**Adh5 (Alcohol dehydrogenase class-3) in Mus musculus (entries 1 to 258 of 516)**

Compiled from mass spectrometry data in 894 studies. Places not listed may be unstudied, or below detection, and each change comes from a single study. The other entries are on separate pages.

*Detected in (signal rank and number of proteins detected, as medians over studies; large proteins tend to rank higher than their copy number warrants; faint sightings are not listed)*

* CGR8 cells [rank 110 of 6000 (1 study)]
* nucleus pulposus [rank 150 of 4300 (1 study)]
* pluripotent stem cells [rank 210 of 7000 (1 study)]
* liver [rank 170 of 4400 (98 studies, middle half 140 to 250)]
* lens fiber cells [rank 150 of 2300 (1 study)]
* embryonic cerebral cortex [rank 260 of 6200 (2 studies, 190 to 330)]
* tenocytes [rank 270 of 6200 (1 study)]
* gastruloids [rank 240 of 5000 (1 study)]
* neocortex [rank 240 of 5100 (1 study)]
* ovary [rank 290 of 6900 (2 studies, 180 to 400)]
* epididymal white adipose tissue [rank 240 of 4600 (4 studies, 150 to 1100)]
* rectus femoris muscle [rank 180 of 2700 (1 study)]
* cortical neurons (Mus musculus with West Nile virus) [rank 250 of 4800 (1 study)]
* thoracic aorta [rank 320 of 7900 (1 study)]
* muscle stem cells [rank 290 of 5900 (2 studies, 270 to 310)]
* cecum [rank 250 of 4200 (1 study)]
* neural progenitor cells [rank 280 of 4600 (2 studies)]
* thymus [rank 370 of 7800 (3 studies, 310 to 570)]
* embryonic stem cells [rank 300 of 4900 (26 studies, middle half 230 to 500)]
* cortical thymic epithelial cells [rank 230 of 2900 (1 study)]
* kidney glomerulus [rank 410 of 8800 (1 study)]
* lens [rank 240 of 3100 (2 studies, 220 to 260)]
* somites [rank 380 of 7500 (1 study)]
* proximal colon [rank 340 of 5900 (1 study)]
* BV-2 cells [rank 350 of 6000 (5 studies, 280 to 3700)]
* pancreatic cancer cells [rank 380 of 7100 (1 study)]
* retinal progenitor cells [rank 320 of 4700 (1 study)]
* anterior presomitic mesoderm [rank 410 of 7500 (1 study)]
* peripheral nerve [rank 260 of 2900 (1 study)]
* sperm [rank 310 of 4200 (3 studies, 300 to 520)]
* extensor digitorum longus muscle [rank 280 of 3400 (2 studies, 180 to 380)]
* preMegE bone marrow progenitors [rank 320 of 4200 (1 study)]
* naive CD8+ T cells [rank 340 of 4700 (2 studies, 320 to 360)]
* IMG microglial cells [rank 440 of 7700 (2 studies, 410 to 460)]
* spinal cord stem cell cultures [rank 350 of 4900 (1 study)]
* adipose tissue [rank 410 of 6500 (1 study)]
* kidney [rank 350 of 4800 (28 studies, middle half 310 to 450)]
* spleen T cells [rank 300 of 3300 (1 study)]
* submandibular gland [rank 330 of 3900 (1 study)]
* posterior presomitic mesoderm [rank 460 of 7400 (1 study)]
* pancreatic islets [rank 400 of 5500 (7 studies, 220 to 990)]
* spinal cord neural stem cells [rank 390 of 5400 (1 study)]
* flexor digitorum brevis muscle [rank 220 of 1700 (1 study)]
* muscle [rank 320 of 3500 (3 studies, 320 to 520)]
* lung tumor [rank 400 of 5500 (1 study)]
* olfactory bulb [rank 330 of 3600 (3 studies, 320 to 580)]
* microglia [rank 410 of 5600 (10 studies, middle half 330 to 560)]
* embryo head [rank 480 of 7400 (1 study)]
* cancer-associated fibroblasts [rank 420 of 5500 (1 study)]
* spleen B cells [rank 430 of 5900 (2 studies, 380 to 490)]
* testis [rank 390 of 4800 (10 studies, middle half 350 to 460)]
* cardiac outflow tract [rank 450 of 6200 (1 study)]
* liver sinusoidal endothelial cells [rank 460 of 6500 (1 study)]
* spinal cord macrophages [rank 520 of 8400 (1 study)]
* blood progenitor cells [rank 520 of 8300 (1 study)]
* head [rank 440 of 5800 (1 study)]
* cortical astrocytes [rank 360 of 3900 (2 studies, 260 to 460)]
* Hepa 1-6 cells [rank 460 of 6100 (2 studies, 440 to 470)]
* lymph node T cells [rank 490 of 7000 (1 study)]
* neural stem cells [rank 350 of 3600 (4 studies, 260 to 440)]
* right atrium [rank 440 of 5500 (2 studies, 420 to 460)]
* inhibitory forebrain neurons [rank 370 of 3800 (1 study)]
* reprogrammed hepatocytes [rank 370 of 3800 (1 study)]
* visceral adipose tissue [rank 480 of 6300 (2 studies, 360 to 600)]
* T cells [rank 470 of 6100 (3 studies, 160 to 930)]
* hepatocytes [rank 380 of 3900 (5 studies, 170 to 750)]
* cone photoreceptors [rank 200 of 1100 (1 study)]
* primary hepatocytes [rank 430 of 4900 (2 studies, 270 to 580)]
* lung fibroblasts [rank 510 of 7100 (1 study)]
* cultured microglia [rank 520 of 7000 (1 study)]
* preCFU-E bone marrow progenitors [rank 410 of 4400 (1 study)]
* iKras PDAC cells [rank 440 of 5100 (1 study)]
* astrocytes [rank 510 of 6800 (2 studies, 240 to 780)]
* cortico-hippocampal neurons [rank 380 of 3800 (1 study)]
* left atrium [rank 450 of 5300 (2 studies, 430 to 480)]
* circle of Willis [rank 400 of 4000 (1 study)]
* distal colon [rank 490 of 6000 (1 study)]
* brain endothelial cells [rank 380 of 3700 (6 studies, 300 to 610)]
* left ventricle [rank 430 of 4700 (6 studies, 360 to 720)]
* neural retina [rank 500 of 6200 (2 studies, 470 to 530)]
* right ventricle [rank 440 of 4800 (4 studies, 350 to 600)]
* marginal zone B cells [rank 450 of 4900 (1 study)]
* heart left ventricle [rank 340 of 2900 (7 studies, 220 to 1300)]
* peritoneal mast cells [rank 440 of 4700 (1 study)]
* splenic marginal zone B cells [rank 450 of 4900 (1 study)]
* kidney tubules [rank 500 of 6100 (2 studies, 420 to 590)]
* reticulocytes [rank 290 of 2000 (1 study)]
* Hoxb8-FL cells [rank 330 of 2600 (1 study)]
* natural killer cells [rank 440 of 4600 (2 studies, 350 to 530)]
* subcutaneous adipose tissue [rank 520 of 6200 (2 studies, 450 to 590)]
* skin fibroblasts [rank 480 of 5400 (1 study)]
* aortic root [rank 330 of 2400 (1 study)]
* CD8+ T cells [rank 540 of 6500 (14 studies, middle half 400 to 630)]
* kidney (Mus musculus with Mouse kidney parvovirus) [rank 310 of 2100 (1 study)]
* CD4+ T cells [rank 530 of 6100 (9 studies, middle half 440 to 750)]
* spinal cord [rank 390 of 3300 (5 studies, 330 to 780)]
* embryo [rank 500 of 5400 (2 studies, 440 to 580)]
* soleus muscle [rank 410 of 3500 (8 studies, middle half 260 to 470)]
* spermatogonia [rank 530 of 5900 (2 studies, 510 to 560)]
* bEnd.3 cells [rank 510 of 5300 (2 studies, 330 to 680)]
* C2C12 myoblasts [rank 290 of 1700 (1 study)]
* B cells [rank 550 of 6000 (3 studies, 260 to 1500)]
* J774A.1 cells [rank 400 of 3200 (2 studies, 230 to 570)]
* splenic CD4+ T cells [rank 290 of 1700 (1 study)]
* E0771 cells [rank 550 of 6000 (1 study)]
* spermatocytes [rank 600 of 7000 (1 study)]
* MutuDC cells [rank 580 of 6400 (1 study)]
* spleen [rank 570 of 6100 (13 studies, middle half 450 to 700)]
* forebrain [rank 500 of 4700 (2 studies, 300 to 700)]
* skeletal muscle [rank 420 of 3200 (17 studies, middle half 340 to 560)]
* gastrocnemius muscle [rank 380 of 2700 (7 studies, 160 to 640)]
* cytotoxic T cells [rank 600 of 6600 (5 studies, 580 to 720)]
* LSK hematopoietic stem and progenitor cells [rank 290 of 1500 (1 study)]
* macrophages [rank 560 of 5500 (2 studies, 390 to 720)]
* gonadal white adipocytes [rank 660 of 7600 (1 study)]
* liver endothelial cells [rank 490 of 4100 (1 study)]
* T-cell blasts [rank 500 of 4100 (1 study)]
* preosteoclasts [rank 570 of 5600 (1 study)]
* glomerular endothelial cells [rank 490 of 4000 (1 study)]
* AML cells [rank 590 of 5600 (1 study)]
* bone marrow pro/pre-B cells [rank 510 of 4200 (1 study)]
* sublingual gland [rank 490 of 3900 (1 study)]
* paw skin [rank 660 of 6900 (2 studies)]
* brainstem [rank 570 of 5000 (2 studies, 500 to 640)]
* sciatic nerve [rank 600 of 5500 (6 studies, 260 to 930)]
* B16 cells [rank 610 of 5600 (1 study)]
* quadriceps muscle [rank 450 of 3100 (3 studies, 350 to 510)]
* mIMCD-3 cells [rank 580 of 5100 (2 studies, 560 to 600)]
* prefrontal cortex [rank 620 of 5600 (4 studies, 450 to 980)]
* Ba/F3 cells [rank 580 of 4900 (3 studies, 300 to 710)]
* immortalized bone marrow-derived macrophages [rank 550 of 4400 (5 studies, 340 to 1600)]
* granulosa cells [rank 470 of 3200 (1 study)]
* cochlea [rank 300 of 1300 (1 study)]
* triceps brachii muscle [rank 380 of 2000 (1 study)]
* diaphragm [rank 660 of 6100 (1 study)]
* heart [rank 500 of 3400 (37 studies, middle half 440 to 620)]
* Pfa1 cells [rank 550 of 4100 (1 study)]
* lung [rank 610 of 5000 (22 studies, middle half 430 to 1000)]
* small intestine [rank 620 of 5200 (3 studies, 360 to 1900)]
* gonadal white adipose tissue [rank 280 of 1000 (1 study)]
* activated splenocytes [rank 620 of 5000 (1 study)]
* stomach [rank 760 of 7700 (3 studies, 700 to 1300)]
* naive CD4+ T cells [rank 420 of 2300 (2 studies, 320 to 520)]
* 2-cell embryo [rank 380 of 1800 (2 studies, 370 to 380)]
* pancreas [rank 610 of 4800 (4 studies, 440 to 1300)]
* peritoneal exudate cells [rank 600 of 4700 (1 study)]
* 3T3-L1 adipocytes [rank 480 of 3000 (1 study)]
* pancreatic cancer organoids [rank 630 of 5100 (1 study)]
* Hoxb8-derived macrophages [rank 640 of 5100 (2 studies, 410 to 880)]
* NCU10K cells [rank 540 of 3600 (1 study)]
* prostate [rank 500 of 3100 (2 studies, 460 to 540)]
* activated T cells [rank 430 of 2300 (1 study)]
* hematopoietic progenitor cells [rank 740 of 6600 (1 study)]
* rod photoreceptors [rank 300 of 1100 (1 study)]
* primary neurons [rank 650 of 5000 (2 studies, 550 to 750)]
* γδT17 cells [rank 720 of 6100 (1 study)]
* cerebellum [rank 550 of 3500 (12 studies, middle half 420 to 680)]
* C2C12 cells [rank 730 of 6100 (2 studies, 620 to 840)]
* peritoneal macrophages [rank 780 of 6800 (1 study)]
* leukemia stem cells [rank 730 of 6100 (2 studies, 420 to 1000)]
* activated B cells [rank 830 of 7800 (2 studies, 820 to 840)]
* cortical neurons [rank 660 of 4900 (9 studies, middle half 530 to 820)]
* thalamus [rank 680 of 5200 (2 studies, 500 to 860)]
* blood basophils [rank 580 of 3700 (1 study)]
* cortex [rank 550 of 3400 (4 studies, 460 to 660)]
* pancreatic epithelial cells [rank 700 of 5400 (1 study)]
* cultured hippocampal neurons [rank 630 of 4400 (1 study)]
* 1-cell embryo [rank 430 of 2000 (2 studies, 410 to 440)]
* cortical projection neurons [rank 360 of 1400 (1 study)]
* intestine [rank 750 of 6000 (4 studies, 160 to 1400)]
* calvarial osteoblasts [rank 670 of 4800 (1 study)]
* alveolar type 2 cells [rank 590 of 3700 (1 study)]
* retina [rank 530 of 3100 (15 studies, middle half 440 to 590)]
* N9 microglia [rank 760 of 6300 (1 study)]
* oocytes and preimplantation embryos [rank 490 of 2600 (1 study)]
* LLC cells [rank 710 of 5500 (1 study)]
* oocytes [rank 430 of 2000 (8 studies, middle half 360 to 720)]
* cerebral cortex [rank 660 of 4500 (15 studies, middle half 570 to 970)]
* ventral tegmental area [rank 560 of 3200 (1 study)]
* lineage-negative bone marrow cells [rank 620 of 4000 (1 study)]
* small cell lung cancer cells [rank 740 of 5700 (1 study)]
* 8-cell embryo [rank 430 of 1900 (4 studies, 340 to 990)]
* 4-cell embryo [rank 410 of 1700 (4 studies, 390 to 820)]
* MII oocytes [rank 610 of 3800 (4 studies, 340 to 1000)]
* ear dermis [rank 440 of 2000 (1 study)]
* colon [rank 590 of 3400 (11 studies, middle half 540 to 650)]
* corpus callosum [rank 720 of 5100 (2 studies, 360 to 1100)]
* forebrain excitatory neurons [rank 690 of 4700 (1 study)]
* heart infarct border zone [rank 550 of 2900 (1 study)]
* neuroblastoma tumor [rank 940 of 8200 (2 studies, 860 to 1000)]
* bone marrow-derived macrophages [rank 680 of 4300 (12 studies, middle half 560 to 850)]
* BMA3.1A7 cells [rank 770 of 5500 (1 study)]
* NSC-34 cells [rank 820 of 6300 (1 study)]
* brown adipose tissue [rank 600 of 3300 (11 studies, middle half 440 to 720)]
* GT1-7 cells [rank 640 of 3700 (1 study)]
* splenic red pulp macrophages [rank 850 of 6400 (1 study)]
* ileum [rank 660 of 3800 (2 studies, 650 to 680)]
* bronchoalveolar lavage fluid [rank 460 of 1900 (2 studies, 360 to 570)]
* hippocampus [rank 690 of 4100 (44 studies, middle half 560 to 890)]
* cortical cultures (Mus musculus with Human alphaherpesvirus 1) [rank 690 of 4100 (1 study)]
* Th17 cells [rank 740 of 4600 (2 studies, 660 to 810)]
* cardiac endothelial cells [rank 500 of 2100 (1 study)]
* MH22a cells [rank 870 of 6300 (1 study)]
* J774A.1 cells (Mus musculus with Mycobacterium smegmatis) [rank 230 of 430 (1 study)]
* orthotopic ovarian tumor [rank 340 of 930 (1 study)]
* striatum [rank 760 of 4700 (9 studies, middle half 680 to 840)]
* hypothalamus [rank 700 of 3900 (9 studies, middle half 540 to 760)]
* late 2-cell embryo [rank 810 of 5200 (2 studies, 800 to 830)]
* AML12 cells [rank 720 of 4100 (3 studies, 430 to 960)]
* mesangial cells [rank 660 of 3500 (1 study)]
* immortalized macrophages [rank 660 of 3400 (2 studies, 380 to 940)]
* intestinal organoids [rank 760 of 4600 (3 studies, 580 to 780)]
* metaphase II oocytes [rank 460 of 1600 (1 study)]
* glomerulus [rank 740 of 4200 (5 studies, 380 to 1600)]
* morula [rank 560 of 2400 (4 studies, 470 to 1000)]
* intestinal juice [rank 220 of 360 (1 study)]
* bone marrow-derived macrophages (Mus musculus with Mycobacterium avium) [rank 530 of 2100 (1 study)]
* dentate gyrus granule cell layer [rank 700 of 3700 (1 study)]
* colon crypt stem cells [rank 460 of 1600 (1 study)]
* MPC3 cells [rank 580 of 2500 (1 study)]
* LM3 cells [rank 880 of 5800 (1 study)]
* NIH-3T3 cells [rank 790 of 4600 (8 studies, middle half 650 to 820)]
* cortical cultures [rank 770 of 4200 (1 study)]
* brain [rank 790 of 4400 (45 studies, middle half 580 to 1000)]
* bone marrow neutrophils [rank 750 of 4000 (3 studies, 530 to 920)]
* MEF cells [rank 850 of 5100 (1 study)]
* pre-B cells [rank 650 of 3000 (2 studies, 650 to 660)]
* fetal liver HSPCs [rank 730 of 3800 (1 study)]
* aorta [rank 640 of 2800 (6 studies, 490 to 1900)]
* Y1 cells [rank 710 of 3400 (1 study)]
* mammary tumor cells [rank 650 of 2800 (2 studies, 430 to 860)]
* dorsal root ganglion [rank 1100 of 7900 (3 studies, 1000 to 1300)]
* late 1-cell embryo [rank 890 of 5200 (2 studies, 880 to 910)]
* ventral mesencephalon [rank 480 of 1500 (1 study)]
* synovial fluid [rank 560 of 2000 (1 study)]
* CT26 cells [rank 590 of 2100 (1 study)]
* embryonic fibroblasts [rank 890 of 4800 (26 studies, middle half 630 to 1100)]
* back skin dermis [rank 550 of 1900 (1 study)]
* medial forebrain bundle [rank 500 of 1500 (1 study)]
* cornea [rank 410 of 1000 (2 studies, 270 to 550)]
* Hoxb8 progenitor cells [rank 900 of 4800 (1 study)]
* hippocampal neurons [rank 1100 of 7300 (2 studies, 510 to 1700)]
* calvaria [rank 890 of 4600 (1 study)]
* nucleus accumbens [rank 540 of 1700 (4 studies, 340 to 820)]
* urine [rank 590 of 2000 (1 study)]
* colon epithelial cells [rank 910 of 4700 (5 studies, 610 to 1300)]
* cortical GFP-negative cells [rank 840 of 3900 (2 studies, 720 to 970)]
* blastocyst [rank 870 of 4200 (5 studies, 790 to 1900)]
* Paneth cells (Mus musculus with Salmonella enterica) [rank 910 of 4600 (1 study)]
* RIL-175 cells [rank 590 of 1900 (1 study)]
* jejunum [rank 910 of 4500 (4 studies, 660 to 1100)]
* caudate putamen [rank 520 of 1500 (1 study)]
* colon tuft cells [rank 390 of 830 (1 study)]
* Paneth cells [rank 920 of 4600 (1 study)]
* colonic mucus [rank 530 of 1500 (1 study)]
* RAW264.7 cells [rank 960 of 4900 (5 studies, 500 to 1200)]
* bone marrow monocytes [rank 890 of 4100 (1 study)]
* B16-F10 cells [rank 1200 of 7400 (1 study)]